Homo sapiens MICALL1 – MICAL-like protein 1 (entries 1 to 283 of 567)

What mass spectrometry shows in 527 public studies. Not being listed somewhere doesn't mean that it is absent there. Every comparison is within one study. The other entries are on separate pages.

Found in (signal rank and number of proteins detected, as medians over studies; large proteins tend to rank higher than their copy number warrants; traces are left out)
- urothelial cells  #380 of 7500 (1 study)
- iPSC-derived retinal pigment epithelium  #390 of 7600 (1 study)
- urothelial cells (Homo sapiens with BK polyomavirus)  #410 of 7500 (1 study)
- bronchial epithelial cells  #630 of 5500 (1 study)
- bronchial epithelial cells (Homo sapiens with Severe acute respiratory syndrome-related coronavirus)  #720 of 5400 (1 study)
- bronchial epithelial cells (Homo sapiens with Severe acute respiratory syndrome coronavirus 2)  #740 of 5400 (1 study)
- brain organoids (Homo sapiens with Oropouche virus)  #870 of 5200 (1 study)
- organotypic epidermis  #1200 of 6700 (1 study)
- urothelial tumoroids  #870 of 3800 (1 study)
- fibroblasts (Homo sapiens with Murine respirovirus)  #1200 of 7300 (1 study)
- cultured breast cell line  #1200 of 6900 (1 study)
- HFE145 cells  #730 of 2400 (1 study)
- OKF6/TERT1 cells  #1000 of 4100 (1 study)
- urothelial tumor cells  #970 of 3700 (1 study)
- oral squamous cell carcinoma  #1100 of 4600 (1 study)
- urinary bladder  #1100 of 4600 (1 study)
- luminal progenitor cells  #1300 of 5800 (1 study)
- glioblastoma cells  #1600 of 8700 (2 studies, 910 to 2300)
- N/TERT keratinocytes  #1200 of 4700 (1 study)
- foreskin fibroblasts  #1500 of 7200 (1 study)
- RCC4 cells  #1400 of 6300 (1 study)
- BT-549 cells  #1500 of 7000 (3 studies, 1000 to 2300)
- THP-1 macrophages (Homo sapiens with Vaccinia virus)  #1500 of 7200 (1 study)
- mesangial cells  #1500 of 6800 (1 study)
- low-grade serous ovarian carcinoma cell lines  #1400 of 5500 (1 study)
- mammary epithelial and breast cancer cell lines  #1300 of 4300 (1 study)
- tumor interstitial fluid  #920 of 2200 (1 study)
- MRC-5 cells (Homo sapiens with Simian adenovirus Y25 with Severe acute respiratory syndrome coronavirus 2)  #1500 of 5900 (1 study)
- ACH-3P cells  #1000 of 2600 (1 study)
- skin organoid epidermis  #1700 of 7100 (1 study)
- LX-2 cells  #1700 of 7300 (2 studies, 1500 to 1800)
- MRC-5 cells  #1600 of 5900 (1 study)
- HBEC3-KT cells  #1400 of 4600 (1 study)
- BxPC-3 cells  #1200 of 3300 (3 studies, 1200 to 1600)
- H4 cells  #1500 of 5100 (1 study)
- head and neck squamous cell carcinoma tumor  #2000 of 9200 (1 study)
- embryoid bodies  #1800 of 7200 (1 study)
- HaCaT cells  #1500 of 4900 (6 studies, 1200 to 2900)
- A-498 cells  #1800 of 7400 (1 study)
- HaCaT cells (Homo sapiens with Human alphaherpesvirus 1)  #1600 of 5800 (1 study)
- epidermis of skin equivalent  #1300 of 3700 (1 study)
- SCC13 cells  #1500 of 4400 (1 study)
- AGS cells  #1600 of 5300 (3 studies, 1500 to 2800)
- ARPE-19 cells  #1800 of 6600 (2 studies, 1200 to 2400)
- fibroblasts  #1900 of 7300 (3 studies, 1200 to 4300)
- SaOS-2 cells  #1900 of 7000 (1 study)
- U-87 MG cells  #1900 of 7400 (3 studies, 1500 to 2200)
- SK-MEL-28 cells  #2300 of 11000 (1 study)
- RKO cells  #1900 of 7000 (5 studies, 1500 to 3500)
- keratinocytes  #1400 of 4000 (5 studies, 1100 to 2300)
- SNU-C5 cells (Homo sapiens with Escherichia coli)  #2200 of 9100 (1 study)
- ReN-derived astrocytes  #1100 of 2300 (1 study)
- 1BR3-hTERT cells  #2000 of 7400 (1 study)
- iPSC-derived astrocytes (Homo sapiens with JC polyomavirus)  #2100 of 7600 (1 study)
- OVCAR-8 cells  #1900 of 6300 (2 studies)
- K029A cells  #1900 of 6600 (1 study)
- retinal pigment epithelium  #2000 of 7100 (1 study)
- fibroblasts (Homo sapiens with human cytomegalovirus)  #1900 of 6600 (1 study)
- SNU-C5 cells  #2200 of 8000 (1 study)
- trophoblast stem cells  #1700 of 5200 (2 studies, 740 to 2700)
- ERα-CALUX cells  #1700 of 4700 (1 study)
- soleus muscle  #1800 of 5800 (1 study)
- MDA-MB-468 cells  #2000 of 6200 (4 studies, 1200 to 2600)
- renal proximal tubular epithelial cells  #2200 of 7500 (1 study)
- 1321N1 cells  #2600 of 11000 (1 study)
- RT-112 cells  #1300 of 2600 (2 studies, 1200 to 1400)
- myoblasts (Homo sapiens with Zika virus)  #1500 of 3300 (1 study)
- TEX cells  #2100 of 6800 (1 study)
- kidney tubular epithelial cells  #2500 of 9200 (1 study)
- Flp-In T-REx 293 cells  #2400 of 8300 (1 study)
- JSQ-3 cells  #1500 of 3300 (1 study)
- myoblasts  #1500 of 3400 (1 study)
- Hs 578T cells  #2000 of 5600 (2 studies, 1600 to 2300)
- HPAC cells  #2100 of 6100 (1 study)
- HFFF-TERT fibroblasts (Homo sapiens with human cytomegalovirus)  #2300 of 7300 (1 study)
- renal proximal tubular epithelial cells (Homo sapiens with BK polyomavirus)  #2300 of 7500 (1 study)
- SK-MEL-147 cells  #2400 of 8000 (1 study)
- mesenchymal stem cells  #2300 of 6900 (2 studies, 1900 to 2700)
- HFFF-TERT fibroblasts  #2300 of 6900 (2 studies, 1700 to 2900)
- astrocytes  #2100 of 5600 (1 study)
- HFFF-TERT fibroblasts (Homo sapiens with Vaccinia virus)  #2300 of 6900 (2 studies, 1700 to 2900)
- N/TERT-1 keratinocytes  #2300 of 6900 (1 study)
- BT40 cells  #1900 of 4600 (1 study)
- TIG-3 cells  #2300 of 6700 (1 study)
- SKOV3-IP1 cells  #2200 of 6300 (1 study)
- placenta barrier model  #2400 of 7000 (1 study)
- HFFF2 cells  #2300 of 6700 (1 study)
- glioma stem cells  #2400 of 7000 (3 studies, 2300 to 2900)
- NCI-H929 cells  #2700 of 8500 (1 study)
- iPSC-derived cortical neurons  #2000 of 4600 (1 study)
- GSC456 glioblastoma stem cells  #2400 of 7000 (1 study)
- iPSC-derived myoblasts  #2200 of 5700 (1 study)
- NCI-H1568 cells  #2500 of 7200 (1 study)
- esophagus  #2000 of 4700 (2 studies, 2000 to 2100)
- U2OS cells  #2400 of 6400 (15 studies, middle half 2000 to 2900)
- skin fibroblasts  #2300 of 5700 (3 studies, 1500 to 2300)
- cancer cell lines  #2600 of 7300 (1 study)
- dermal lymphatic endothelial cells  #2100 of 4600 (1 study)
- SUM159PT cells  #2400 of 6400 (3 studies, 1700 to 3000)
- HPDE cells  #1500 of 2500 (1 study)
- SW1990 cells  #2600 of 7000 (1 study)
- JHOC-5 cells  #2600 of 6900 (2 studies, 2000 to 3100)
- Ishikawa cells  #2500 of 6800 (1 study)
- BT-20 cells  #2800 of 8100 (1 study)
- SCC61 cells  #1800 of 3300 (1 study)
- germinal vesicle oocytes  #2400 of 6000 (1 study)
- hTERT RPE-1 cells  #2800 of 7800 (2 studies, 1900 to 3600)
- JJN-3 cells  #2900 of 8400 (1 study)
- giant cell tumor of bone cells  #2600 of 7000 (1 study)
- astrocytes (Homo sapiens with Severe acute respiratory syndrome coronavirus 2)  #2300 of 5600 (1 study)
- tumor  #2500 of 6200 (1 study)
- HLE-B3 cells  #2200 of 4600 (1 study)
- OCI-Ly1 cells  #2800 of 7900 (1 study)
- AC16 cells (Homo sapiens with Severe acute respiratory syndrome coronavirus 2)  #2100 of 4400 (1 study)
- BeWo b30 cells  #2000 of 4000 (1 study)
- pericytes (Homo sapiens with Severe acute respiratory syndrome coronavirus 2)  #2600 of 6500 (1 study)
- embryonic stem cells  #3100 of 9000 (3 studies, 2800 to 4200)
- MCF10A cells  #2800 of 7200 (5 studies, 1400 to 3600)
- peripheral blood AML blasts  #2400 of 5500 (1 study)
- colon submucosa/wall  #1800 of 3000 (1 study)
- pancreatic tumor  #3000 of 8200 (2 studies, 1300 to 4600)
- brain microvascular endothelial cells  #2300 of 4700 (4 studies, 850 to 4800)
- RC-K8 cells  #2900 of 7800 (1 study)
- pericytes (Homo sapiens with Human immunodeficiency virus 1 with Severe acute respiratory syndrome coronavirus 2)  #2700 of 6500 (1 study)
- KBM-7 cells  #2900 of 7500 (1 study)
- iPSC-derived neural cells  #3000 of 8300 (1 study)
- RPTEC/TERT1 cells  #2100 of 4000 (1 study)
- limbal epithelial stem cells  #2200 of 4100 (1 study)
- GAMG cells  #2800 of 7000 (2 studies, 2600 to 3100)
- astrocytes (Homo sapiens with Human immunodeficiency virus 1 with Severe acute respiratory syndrome coronavirus 2)  #2500 of 5600 (1 study)
- SK-OV-3 cells  #2300 of 4400 (2 studies, 1700 to 2900)
- LPS141 cells  #2800 of 6600 (1 study)
- left atrium  #2500 of 5300 (1 study)
- HFFF-TERT fibroblasts (Homo sapiens with Human betaherpesvirus 5)  #2900 of 7000 (2 studies, 1400 to 4300)
- bone marrow mesenchymal stem cells  #2500 of 5500 (2 studies, 1800 to 3300)
- podocytes  #1700 of 2400 (1 study)
- A375 cells  #2700 of 6000 (12 studies, middle half 2200 to 3100)
- DAOY cells  #2900 of 7000 (1 study)
- WM-266-4 cells  #1700 of 2500 (1 study)
- right atrium  #2500 of 5300 (1 study)
- HFFF2 cells (Homo sapiens with Human betaherpesvirus 5)  #2900 of 6800 (1 study)
- hepatic stellate cells  #2800 of 6400 (1 study)
- LM2 cells  #3000 of 7400 (1 study)
- bladder cancer cell lines  #2400 of 4900 (1 study)
- iPSC-derived macrophages  #3300 of 9100 (1 study)
- T24 cells  #3100 of 7700 (2 studies, 2200 to 4000)
- KURAMOCHI cells  #2500 of 5100 (1 study)
- metastatic pancreatic ductal adenocarcinoma tumor  #2900 of 7000 (1 study)
- HFF-1 cells  #3000 of 7200 (2 studies, 2800 to 3200)
- proximal tubular epithelial cells  #2800 of 6400 (1 study)
- iPSC-derived neurons  #2900 of 6900 (5 studies, 1700 to 4400)
- iPSC-derived microglia  #2900 of 6500 (1 study)
- SiHa cells (Homo sapiens with Human papillomavirus type 16)  #2200 of 3900 (1 study)
- HEK293T cells  #2800 of 6000 (28 studies, middle half 2000 to 3700)
- dermal fibroblasts  #2800 of 5800 (6 studies, 2000 to 4400)
- DKFZ-BT40 cells  #2700 of 5600 (1 study)
- MEL202 R625G-DEG cells  #3200 of 7900 (1 study)
- HT-1080 cells  #3400 of 8500 (2 studies, 2600 to 4100)
- neutrophils  #2200 of 3800 (2 studies, 1500 to 3000)
- HMC3 cells  #3300 of 8100 (2 studies, 1900 to 4700)
- HUVEC  #3400 of 8500 (3 studies, 3200 to 4200)
- HFF-1 cells (Homo sapiens with Human betaherpesvirus 5)  #2600 of 5100 (1 study)
- MD55A3 cells  #3200 of 7700 (1 study)
- NB1 cells  #3400 of 8300 (2 studies, 2700 to 4000)
- craniopharyngioma  #2700 of 5300 (1 study)
- induced neurons  #3200 of 7600 (3 studies, 2200 to 4200)
- SQ20B cells  #2100 of 3200 (1 study)
- hCMEC/D3 cells  #2800 of 5500 (2 studies, 370 to 5100)
- Kasumi-1 cells  #2400 of 4200 (1 study)
- HEK293A cells  #2500 of 4400 (1 study)
- AC16 cells  #3000 of 6500 (2 studies)
- myotubes  #2600 of 4800 (1 study)
- umbilical vein endothelial cells  #2900 of 5900 (2 studies, 2400 to 3400)
- pancreas  #3000 of 6300 (2 studies, 2300 to 3700)
- skin tumor  #3000 of 6500 (1 study)
- osteoblasts  #3200 of 7100 (1 study)
- liver sinusoidal endothelial cells  #3100 of 6800 (1 study)
- induced pluripotent stem cells  #3400 of 8000 (6 studies, 2500 to 4500)
- pleura  #2800 of 5500 (1 study)
- MDA-MB-231 cells  #3100 of 6500 (12 studies, middle half 2100 to 3600)
- HEK293 cells  #3200 of 7100 (29 studies, middle half 2200 to 3700)
- pancreatic cancer cell lines  #2300 of 3500 (1 study)
- midbrain organoids  #3000 of 6300 (1 study)
- colon  #2900 of 5800 (2 studies, 2600 to 3300)
- LNCaP AI cells  #3200 of 6700 (1 study)
- A375R cells  #2900 of 5600 (1 study)
- colorectal cancer organoids  #3100 of 6300 (2 studies, 2400 to 3800)
- SNU-423 cells  #3200 of 6600 (1 study)
- lung endothelial cells  #3600 of 8500 (1 study)
- fibroblasts (Homo sapiens with Human betaherpesvirus 5)  #3200 of 6900 (1 study)
- valve interstitial cells  #3400 of 7600 (1 study)
- LS180 cells  #4100 of 11000 (1 study)
- liver endothelial cells  #3600 of 8400 (1 study)
- melanoma  #3400 of 7400 (2 studies, 3100 to 3600)
- THP-1 macrophages  #2900 of 5500 (4 studies, 1400 to 3800)
- cardiac endothelial cells  #3600 of 8400 (1 study)
- blood outgrowth endothelial cells  #3600 of 8300 (1 study)
- HK-2 cells (Homo sapiens with Severe acute respiratory syndrome coronavirus 2)  #2600 of 4300 (1 study)
- cortical organoids  #2900 of 5500 (2 studies, 2600 to 3300)
- MM.1S cells  #3500 of 7600 (2 studies, 3400 to 3500)
- pericytes  #3200 of 6500 (1 study)
- dermal microvascular endothelial cells  #3300 of 6700 (2 studies, 2900 to 3600)
- BJ-5ta cells  #3200 of 6400 (1 study)
- A549 cells (Homo sapiens with Simian adenovirus Y25 with Severe acute respiratory syndrome coronavirus 2)  #3200 of 6400 (1 study)
- CD34+ hematopoietic stem/progenitor cells  #3300 of 7000 (1 study)
- iPSC-derived neuronal cells  #3500 of 7600 (1 study)
- blood platelets  #2600 of 4100 (1 study)
- Calu-3 cells (Homo sapiens with Severe acute respiratory syndrome coronavirus 2)  #3500 of 7400 (3 studies, 1700 to 4600)
- lentoid bodies  #3800 of 8700 (1 study)
- WM239A cells  #3500 of 7200 (1 study)
- peripheral blood leukemia cells  #3100 of 5800 (1 study)
- stratum corneum  #2400 of 3500 (1 study)
- SEM cells  #3700 of 8100 (1 study)
- QBI-293 cells  #3400 of 7000 (1 study)
- Ramos cells  #3400 of 6800 (1 study)
- hippocampus  #2900 of 4800 (1 study)
- NALM-6 cells  #3700 of 8100 (1 study)
- ovarian tumor  #3600 of 7700 (2 studies, 3400 to 3900)
- osteosarcoma cells  #3500 of 7100 (1 study)
- choroid plexus organoids  #3300 of 6300 (1 study)
- colon cancer cells  #3300 of 6100 (1 study)
- kidney endothelial cells  #3900 of 8500 (1 study)
- ovarian clear cell carcinoma cells  #3300 of 6100 (1 study)
- OECM-1 cells  #3400 of 6700 (1 study)
- A549 cells  #3600 of 7200 (13 studies, middle half 3300 to 4200)
- GP2d cells  #3300 of 6200 (1 study)
- A549-ACE2 cells (Homo sapiens with Severe acute respiratory syndrome coronavirus 2)  #3200 of 5700 (2 studies, 2900 to 3500)
- A549-ACE2 cells  #3200 of 5700 (2 studies, 3000 to 3400)
- monocyte-derived mature dendritic cells (Homo sapiens with Human alphaherpesvirus 1)  #2600 of 3900 (1 study)
- coronary artery smooth muscle cells  #2700 of 4000 (1 study)
- granulosa cells  #3300 of 5700 (1 study)
- white matter  #3600 of 6900 (1 study)
- MDA-MB-231-LM2 cells  #3300 of 5600 (1 study)
- CaOV3 cells  #3100 of 5000 (1 study)
- stem cell-derived cerebral organoids  #3300 of 5600 (1 study)
- THP-1 cells  #3400 of 6100 (4 studies, 3200 to 4100)
- 293T cells (Homo sapiens with Severe acute respiratory syndrome coronavirus 2)  #3800 of 7600 (1 study)
- dental pulp stem cells  #2900 of 4400 (1 study)
- AsPC-1 cells  #3600 of 6700 (1 study)
- HCT116 cells  #4000 of 8300 (7 studies, 3500 to 5100)
- HPNE cells  #3100 of 4900 (1 study)
- D283 Med cells  #4400 of 9600 (1 study)
- lung  #4400 of 9800 (2 studies, 3700 to 5100)
- endothelial colony forming cells  #4100 of 8300 (1 study)
- NCI-H2030 cells  #3500 of 6200 (1 study)
- brain endothelial cells  #4100 of 8500 (1 study)
- aortic endothelial cells  #4100 of 8600 (1 study)
- 293T cells  #3900 of 7600 (1 study)
- monocyte-derived macrophages  #3400 of 5800 (4 studies, 2900 to 4400)
- MAST109 cells  #4200 of 8700 (1 study)
- skin  #3000 of 4300 (2 studies, 2300 to 3600)
- Caco-2 cells (Homo sapiens with Severe acute respiratory syndrome coronavirus 2)  #3600 of 6300 (2 studies, 3400 to 3700)
- cerebral organoids  #3800 of 7200 (4 studies, 2100 to 4500)
- THP-1 cells (Homo sapiens with Semliki Forest virus)  #3200 of 4900 (1 study)
- A431 cells  #4000 of 8000 (2 studies, 3800 to 4200)
- EA.hy926 cells  #4000 of 7900 (2 studies, 3400 to 4600)
- SNU-387 cells  #3600 of 6300 (2 studies, 3200 to 4000)
- Caco-2 cells  #3800 of 6800 (3 studies, 2000 to 3800)
- HUVEC-CS cells  #3500 of 5900 (1 study)
- HCCLM3 cells  #3500 of 5800 (1 study)
- kidney tubules  #3200 of 5000 (1 study)
- telencephalic organoids  #3500 of 5900 (1 study)
- colorectal tumor  #4600 of 10000 (1 study)
- BLM cells  #4000 of 7700 (1 study)
- Ewing sarcoma xenograft tumors (Homo sapiens with Mus musculus)  #3400 of 5600 (1 study)
- SK-BR-3 cells  #3500 of 5700 (2 studies, 3300 to 3700)
- Mast97 cells  #4300 of 8700 (1 study)
- T47D cells  #3700 of 6200 (2 studies, 3600 to 3700)
- prostate cancer cells  #4600 of 9600 (1 study)
- liver spheroids  #3600 of 5900 (1 study)
- VL-17A cells  #3600 of 6100 (1 study)
- MCF7 cells  #4000 of 7300 (8 studies, middle half 4000 to 4400)
- iPSC-derived astrocytes  #3900 of 6900 (3 studies, 2700 to 4100)
- cervical squamous cell carcinoma cells  #3800 of 6300 (1 study)
- Huh7 cells  #4200 of 7900 (6 studies, 3600 to 5700)
- lung microvascular endothelial cells  #3200 of 4600 (1 study)
- A549 cells (Homo sapiens with Severe acute respiratory syndrome coronavirus 2)  #3700 of 6000 (2 studies, 3100 to 4200)
- SH-SY5Y cells  #4600 of 9400 (5 studies, 3100 to 5100)
- cultured adipocytes  #3700 of 6000 (1 study)
- articular chondrocytes  #4100 of 7200 (1 study)
- K562 cells  #4100 of 7500 (8 studies, middle half 3800 to 4600)
- UM-UC-3 cells  #3500 of 5200 (1 study)
- PSN1 cells  #4500 of 8900 (1 study)